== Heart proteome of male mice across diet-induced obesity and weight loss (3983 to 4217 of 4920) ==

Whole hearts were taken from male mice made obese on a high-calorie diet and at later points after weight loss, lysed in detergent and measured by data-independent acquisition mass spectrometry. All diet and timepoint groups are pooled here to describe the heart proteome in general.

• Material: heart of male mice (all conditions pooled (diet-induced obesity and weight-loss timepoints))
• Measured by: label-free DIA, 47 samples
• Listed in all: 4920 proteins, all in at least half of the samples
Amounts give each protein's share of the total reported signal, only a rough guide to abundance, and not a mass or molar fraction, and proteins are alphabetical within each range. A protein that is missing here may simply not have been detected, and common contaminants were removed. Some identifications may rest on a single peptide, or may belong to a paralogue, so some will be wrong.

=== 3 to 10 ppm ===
ATP-binding cassette sub-family A member 9 (Abca9) [Q8K449]; Bile salt export pump (Abcb11) [Q9QY30]; Multidrug resistance-associated protein 1 (Abcc1) [O35379]; Actin-binding LIM protein 3 (Ablim3) [Q69ZX8]; Long-chain-fatty-acid--CoA ligase 4 (Acsl4) [Q9QUJ7]; Uncharacterized aarF domain-containing protein kinase 5 (Adck5) [Q80V03]; Adhesion G protein-coupled receptor E5 (Adgre5) [Q9Z0M6]; ATPase family gene 2 protein homolog A (Afg2a) [Q3UMC0]; Androgen-induced gene 1 protein (Aig1) [Q9D8B1]; Dol-P-Glc:Glc(2)Man(9)GlcNAc(2)-PP-Dol alpha-1,2-glucosyltransferase (Alg10b) [Q3UGP8]; Dol-P-Man:Man(5)GlcNAc(2)-PP-Dol alpha-1,3-mannosyltransferase (Alg3) [Q8K2A8]; Alpha-protein kinase 2 (Alpk2) [Q91ZB0]; Protein angel homolog 2 (Angel2) [Q8K1C0]; Serine/threonine-protein phosphatase 6 regulatory ankyrin repeat subunit A (Ankrd28) [Q505D1]; Anoctamin-6 (Ano6) [Q6P9J9]; AP-1 complex subunit sigma-1A (Ap1s1) [P61967]; AP-1 complex subunit sigma-2 (Ap1s2) [Q9DB50]; ADP-ribosylation factor-related protein 1 (Arfrp1) [Q8BXL7]; Rho GTPase-activating protein 5 (Arhgap5) [P97393]; Rho guanine nucleotide exchange factor 15 (Arhgef15) [Q5FWH6]; Armadillo-like helical domain-containing protein 3 (Armh3) [Q6PD19]; Autophagy-related protein 16-1 (Atg16l1) [Q8C0J2]; Sodium/potassium-transporting ATPase subunit beta-2 (Atp1b2) [P14231]; Calcium-transporting ATPase type 2C member 1 (Atp2c1) [Q80XR2]; BCAS3 microtubule associated cell migration factor (Bcas3) [Q8CCN5]; BCL2/adenovirus E1B 19 kDa protein-interacting protein 3-like (Bnip3l) [Q9Z2F7]; Ribosome biogenesis protein BRX1 homolog (Brix1) [Q9DCA5]; BSD domain-containing protein 1 (Bsdc1) [Q80Y55]; C4b-binding protein (C4bpa) [P08607]; Caspase-6 (Casp6) [O08738].
Caspase-7 (Casp7) [P97864]; Coiled-coil domain-containing protein 9B (Ccdc9b) [A3KGF9]; Serine-rich coiled-coil domain-containing protein 2 (Ccser2) [Q3UHI0]; Cell division cycle 5-like protein (Cdc5l) [Q6A068]; Cyclin-dependent kinase 6 (Cdk6) [Q64261]; Cyclin-dependent kinase 4 inhibitor C (Cdkn2c) [Q60772]; Centromere-associated protein E (Cenpe) [Q6RT24]; Cilia- and flagella-associated protein 43 (Cfap43) [E9Q7R9]; Charged multivesicular body protein 1B1 (Chmp1b1) [Q99LU0]; Chromatin target of PRMT1 protein (Chtop) [Q9CY57]; Conserved oligomeric Golgi complex subunit 4 (Cog4) [Q8R1U1]; Cytochrome c oxidase assembly protein COX18, mitochondrial (Cox18) [Q8VC74]; Carboxypeptidase N catalytic chain (Cpn1) [Q9JJN5]; Macrophage colony-stimulating factor 1 receptor (Csf1r) [P09581]; Casein kinase I isoform gamma-1 (Csnk1g1/Csnk1g2/Csnk1g3) [Q8BTH8]; Aromatic-L-amino-acid decarboxylase (Ddc) [O88533]; ATP-dependent RNA helicase DDX18 (Ddx18) [Q8K363]; DIS3-like exonuclease 2 (Dis3l2) [Q8CI75]; DnaJ homolog subfamily C member 10 (Dnajc10) [Q9DC23]; DnaJ homolog subfamily C member 25 (Dnajc25) [A2ALW5]; Dedicator of cytokinesis protein 9 (Dock9) [Q8BIK4]; E3 ubiquitin-protein ligase DTX3L (Dtx3l) [Q3UIR3]; Extracellular matrix protein 1 (Ecm1) [Q61508]; EGF-containing fibulin-like extracellular matrix protein 1 (Efemp1) [Q8BPB5]; Eukaryotic translation initiation factor 4E type 2 (Eif4e2) [Q8BMB3]; EARP and GARP complex-interacting protein 1 (Eipr1) [Q8K0G5]; Zinc phosphodiesterase ELAC protein 2 (Elac2) [Q80Y81]; Ephrin type-A receptor 4 (Epha4) [Q03137]; Erbin (Erbin) [Q80TH2]; Exocyst complex component 5 (Exoc5) [Q3TPX4].
Exosome complex component MTR3 (Exosc6) [Q8BTW3]; Exostosin-like 2 (Extl2) [Q9ES89]; Tissue factor (F3) [P20352]; Fatty acid desaturase 3 (Fads3) [Q9JJE7]; FAS-associated factor 2 (Faf2) [Q3TDN2]; Constitutive coactivator of peroxisome proliferator-activated receptor gamma (Fam120b) [Q6RI63]; Glycosaminoglycan xylosylkinase (Fam20b) [Q8VCS3]; FHF complex subunit HOOK-interacting protein 1A (Fhip1a) [Q505K2]; Formin-like protein 1 (Fmnl1) [Q9JL26]; Fragile X messenger ribonucleoprotein 1 (Fmr1) [P35922]; Glucosamine 6-phosphate N-acetyltransferase (Gnpnat1) [Q9JK38]; Golgi integral membrane protein 4 (Golim4) [Q8BXA1]; Vesicle transport protein GOT1B (Golt1b) [Q9CR60]; Glycerol-3-phosphate acyltransferase 4 (Gpat4) [Q8K2C8]; Gasdermin-D (Gsdmd) [Q9D8T2]; GTP-binding protein 4 (Gtpbp4) [Q99ME9]; Huntingtin-interacting protein 1 (Hip1) [Q8VD75]; Homer protein homolog 3 (Homer3) [Q99JP6]; Protein Hook homolog 1 (Hook1) [Q8BIL5]; Interferon-activable protein 205-A (Ifi205a) [Q8CGE8]; Insulin-like growth factor-binding protein complex acid labile subunit (Igfals) [P70389]; Immunoglobulin kappa chain variable 12-41 (Igkv12-41) [P01635]; Inositol 1,4,5-trisphosphate-gated calcium channel ITPR1 (Itpr1) [P11881]; Intersectin-2 (Itsn2) [Q9Z0R6]; Glycine N-acyltransferase-like protein Keg1 (Keg1) [Q9DCY0]; KICSTOR complex protein kaptin (Kptn) [Q8VCX6]; Keratin, type I cytoskeletal 19 (Krt19) [P19001]; LETM1 domain-containing protein LETM2, mitochondrial (Letm2) [Q7TNU7]; Volume-regulated anion channel subunit LRRC8A (Lrrc8a) [Q80WG5]; Volume-regulated anion channel subunit LRRC8C (Lrrc8c) [Q8R502].
Lysosomal alpha-mannosidase (Man2b1) [O09159]; Mannose-binding protein C (Mbl2) [P41317]; Guanine nucleotide exchange factor DBS (Mcf2l) [Q64096]; 12S rRNA N(4)-cytidine methyltransferase METTL15 (Mettl15) [Q9DCL4]; Calcium uptake protein 2, mitochondrial (Micu2) [Q8CD10]; Misshapen-like kinase 1 (Mink1) [Q9JM52]; Multimerin-2 (Mmrn2) [A6H6E2]; C-type mannose receptor 2 (Mrc2) [Q64449]; Myotubularin-related protein 12 (Mtmr12) [Q80TA6]; N-alpha-acetyltransferase 30 (Naa30) [Q8CES0]; N-alpha-acetyltransferase 35, NatC auxiliary subunit (Naa35) [Q6PHQ8]; Nuclear autoantigenic sperm protein (Nasp) [Q99MD9]; Nuclear receptor coactivator 5 (Ncoa5) [Q91W39]; E3 ubiquitin-protein ligase NEDD4-like (Nedd4l) [Q8CFI0]; Nuclear transcription factor Y subunit beta (Nfyb) [P63139]; Nucleolar and coiled-body phosphoprotein 1 (Nolc1) [E9Q5C9]; 28S rRNA (cytosine-C(5))-methyltransferase (Nop2) [Q922K7]; Natriuretic peptides A (Nppa) [P05125]; 5-cytosine rRNA methyltransferase NSUN4 (Nsun4) [Q9CZ57]; 5'-nucleotidase (Nt5e) [Q61503]; Nucleobindin-2 (Nucb2) [P81117]; Tudor-interacting repair regulator protein (Nudt16l1) [Q8VHN8]; Nuclear pore complex protein Nup107 (Nup107) [Q8BH74]; Nuclear pore complex protein Nup214 (Nup214) [Q80U93]; Nuclear pore complex protein Nup98-Nup96 (Nup98) [Q6PFD9]; Inositol polyphosphate 5-phosphatase OCRL (Ocrl) [Q6NVF0]; Phosphofurin acidic cluster sorting protein 2 (Pacs2) [Q3V3Q7]; Pantothenate kinase 1 (Pank1) [Q8K4K6]; Protein mono-ADP-ribosyltransferase PARP12 (Parp12) [Q8BZ20]; Protein-L-isoaspartate O-methyltransferase domain-containing protein 1 (Pcmtd1) [P59913].
cGMP-dependent 3',5'-cyclic phosphodiesterase (Pde2a) [Q922S4]; All trans-polyprenyl-diphosphate synthase PDSS2 (Pdss2) [Q33DR3]; N-acetylmuramoyl-L-alanine amidase (Pglyrp2) [Q8VCS0]; Pleckstrin homology-like domain family B member 1 (Phldb1) [Q6PDH0]; 1-phosphatidylinositol 4,5-bisphosphate phosphodiesterase beta-3 (Plcb3) [P51432]; 1-phosphatidylinositol 4,5-bisphosphate phosphodiesterase gamma-2 (Plcg2) [Q8CIH5]; Pleckstrin homology domain-containing family A member 2 (Plekha2) [Q9ERS5]; Pleckstrin homology domain-containing family O member 2 (Plekho2) [Q8K124]; Plexin-A2 (Plxna2) [P70207]; Pinin (Pnn) [O35691]; GDP-fucose protein O-fucosyltransferase 1 (Pofut1) [Q91ZW2]; Serum paraoxonase/arylesterase 2 (Pon2) [Q62086]; Liprin-beta-1 (Ppfibp1) [Q8C8U0]; Inositol hexakisphosphate and diphosphoinositol-pentakisphosphate kinase 1 (Ppip5k1) [A2ARP1]; Protein kinase C epsilon type (Prkce) [P16054]; U4/U6 small nuclear ribonucleoprotein Prp4 (Prpf4) [Q9DAW6]; Pre-mRNA-processing factor 6 (Prpf6) [Q91YR7]; Protein PRRC2A (Prrc2a) [Q7TSC1]; Proteasome assembly chaperone 1 (Psmg1) [Q9JK23]; Protein tyrosine phosphatase type IVA 3 (Ptp4a3) [Q9D658]; Pseudouridylate synthase 1 homolog (Pus1) [Q9WU56]; Ras-related protein Rab-3D (Rab3d) [P35276]; Splicing factor 45 (Rbm17) [Q8JZX4]; Ammonium transporter Rh type A (Rhag) [Q9QUT0]; Ribosomal protein S6 kinase beta-2 (Rps6kb2) [Q9Z1M4]; Sodium channel protein type 11 subunit alpha (Scn11a) [Q9R053]; Protein scribble homolog (Scrib) [Q80U72]; Vesicle-trafficking protein SEC22a (Sec22a) [Q8BH47]; Small EDRK-rich factor 2 (Serf2) [P84102]; Suppressor of IKBKE 1 (Sike1) [Q9CPR7].
Solute carrier family 35 member E1 (Slc35e1) [Q8CD26]; Metal cation symporter ZIP14 (Slc39a14) [Q75N73]; Zinc transporter SLC39A7 (Slc39a7) [Q31125]; Choline transporter-like protein 1 (Slc44a1) [Q6X893]; SWI/SNF-related matrix-associated actin-dependent regulator of chromatin subfamily B member 1 (Smarcb1) [Q9Z0H3]; SWI/SNF complex subunit SMARCC2 (Smarcc2) [Q6PDG5]; Alpha-synuclein (Snca) [O55042]; U2 small nuclear ribonucleoprotein B'' (Snrpb2) [Q9CQI7]; Sorting nexin-18 (Snx18) [Q91ZR2]; Sphingosine kinase 2 (Sphk2) [Q9JIA7]; SPRY domain-containing protein 7 (Spryd7) [Q3TFQ1]; Signal recognition particle subunit SRP68 (Srp68) [Q8BMA6]; SRSF protein kinase 3 (Srpk3) [Q9Z0G2]; Serine/arginine-rich splicing factor 6 (Srsf6) [Q3TWW8]; Signal transducing adapter molecule 2 (Stam2) [O88811]; Signal transducer and transcription activator 6 (Stat6) [P52633]; Double-stranded RNA-binding protein Staufen homolog 2 (Stau2) [Q8CJ67]; Starch-binding domain-containing protein 1 (Stbd1) [Q8C7E7]; Sulfotransferase 1A1 (Sult1a1) [P52840]; Inactive C-alpha-formylglycine-generating enzyme 2 (Sumf2) [Q8BPG6]; Nesprin-2 (Syne2) [Q6ZWQ0]; SUZ RNA-binding domain-containing (Szrd1) [Q6NXN1]; Treacle protein (Tcof1) [O08784]; Alpha-globin transcription factor CP2 (Tfcp2) [Q9ERA0]; Thyroid hormone-inducible hepatic protein (Thrsp) [Q62264]; Transmembrane and coiled-coil domain protein 3 (Tmcc3) [Q8R310]; Transmembrane protein 50B (Tmem50b) [Q9D1X9]; Mechanosensitive cation channel TMEM63A (Tmem63a) [Q91YT8]; DNA topoisomerase 1 (Top1) [Q04750]; Translocating chain-associated membrane protein 1 (Tram1) [Q91V04].
Trafficking protein particle complex subunit 13 (Trappc13) [Q3TIR1]; Tumor protein p53-inducible protein 11 (Trp53i11) [Q4QQM4]; Tuberin (Tsc2) [Q61037]; TSC22 domain family protein 4 (Tsc22d4) [Q9EQN3]; Gamma-tubulin complex component 2 (Tubgcp2) [Q921G8]; Ubiquitin-like modifier-activating enzyme 6 (Uba6) [Q8C7R4]; Ubiquitin conjugation factor E4 B (Ube4b) [Q9ES00]; Ubiquitin carboxyl-terminal hydrolase 4 (Usp4) [P35123]; Vacuolar protein sorting-associated protein 11 homolog (Vps11) [Q91W86]; Vacuolar protein sorting-associated protein 18 homolog (Vps18) [Q8R307]; WD repeat-containing protein 13 (Wdr13) [Q91V09]; WD repeat-containing protein 44 (Wdr44) [Q6NVE8]; Integrator complex assembly factor WDR73 (Wdr73) [Q9CWR1]; Exportin-5 (Xpo5) [Q924C1]; 5'-3' exoribonuclease 2 (Xrn2) [Q9DBR1]; Y-box-binding protein 2 (Ybx2) [Q9Z2C8]; Zinc finger and BTB domain-containing protein 20 (Zbtb20) [Q8K0L9]; Zinc finger RNA-binding protein (Zfr) [O88532]; Zinc finger FYVE domain-containing protein 21 (Zfyve21) [Q8VCM3]; Zinc finger protein ZPR1 (Zpr1) [Q62384]; Zinc finger and SCAN domain containing protein 4D (Zscan4d/Zscan4f/Zscan4c) [A7KBS4].

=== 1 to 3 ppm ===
Lysosomal acid phosphatase (Acp2) [P24638]; Polyunsaturated fatty acid lipoxygenase ALOX12 (Alox12) [P39655]; Ankyrin repeat domain-containing protein 13A (Ankrd13a) [Q80UP5]; Chromobox protein homolog 5 (Cbx5) [Q61686]; Cyclin-dependent kinase 16 (Cdk16) [Q04735]; Spliceosome-associated protein CWC15 homolog (Cwc15) [Q9JHS9]; Drebrin (Dbn1) [Q9QXS6]; Beta-defensin 22 (Defb22) [Q8BVC1]; Electron transfer flavoprotein beta subunit lysine methyltransferase (Etfbkmt) [Q80ZM3]; Forkhead box protein O3 (Foxo3) [Q9WVH4]; Protein GPR107 (Gpr107) [Q8BUV8].
Beta-adrenergic receptor kinase 1 (Grk2) [Q99MK8]; E3 ubiquitin-protein ligase HECTD3 (Hectd3) [Q3U487]; E3 ubiquitin-protein ligase HERC2 (Herc2) [Q4U2R1]; HIG1 domain family member 1B (Higd1b) [Q99JY6]; Alpha-L-iduronidase (Idua) [P48441]; Lysophospholipase-like protein 1 (Lyplal1) [Q3UFF7]; Major facilitator superfamily domain-containing protein 3 (Mfsd3) [Q5U419]; Target of rapamycin complex subunit LST8 (Mlst8) [Q9DCJ1]; Glucocorticoid receptor (Nr3c1) [P06537]; Pyridoxal phosphate phosphatase PHOSPHO2 (Phospho2) [Q9D9M5]; UPF0729 protein C18orf32 homolog (Q91WE4).
Rab GTPase-binding effector protein 1 (Rabep1) [O35551]; Double-strand-break repair protein rad21 homolog (Rad21) [Q61550]; RNA-binding protein 7 (Rbm7) [Q9CQT2]; E3 ubiquitin-protein ligase RNF170 (Rnf170) [Q8CBG9]; RNA polymerase II-associated protein 3 (Rpap3) [Q9D706]; Ribonucleoside-diphosphate reductase large subunit (Rrm1) [P07742]; U4/U6.U5 tri-snRNP-associated protein 1 (Sart1) [Q9Z315]; Secretory carrier-associated membrane protein 2 (Scamp2) [Q9ERN0]; Protein Z-dependent protease inhibitor (Serpina10) [Q8R121]; Solute carrier family 25 member 33 (Slc25a33) [Q3TZX3]; SPARC-like protein 1 (Sparcl1) [P70663].
Vacuolar protein sorting-associated protein 33A (Vps33a) [Q9D2N9].